== UL56 (Protein UL56), Human herpesvirus 1 ==

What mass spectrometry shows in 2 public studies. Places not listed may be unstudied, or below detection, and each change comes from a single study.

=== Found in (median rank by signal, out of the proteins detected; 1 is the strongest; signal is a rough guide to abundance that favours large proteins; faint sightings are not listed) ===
* monocyte-derived mature dendritic cells (Homo sapiens with Human alphaherpesvirus 1); no. 1600 of 3900 (1 study)
* mature monocyte-derived dendritic cells (Homo sapiens with human herpesvirus 1); no. 2200 of 3800 (1 study)
* iPSC-derived neurons (Homo sapiens with Human alphaherpesvirus 1); no. 5500 of 8400 (1 study)

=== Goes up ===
* HSV-1 (MOI 0.1, 5 days) vs mock infection — human iPSC-derived (KOLF2.1J) neurons differentiated for 21 days — 17-fold (n=3)
* HSV-1 (MOI 1, 5 days) vs mock infection — human iPSC-derived (KOLF2.1J) neurons differentiated for 21 days — 12-fold (n=3)
* HSV-1 (MOI 5, 5 days) vs mock infection — human iPSC-derived (KOLF2.1J) neurons differentiated for 21 days — 12-fold (n=3)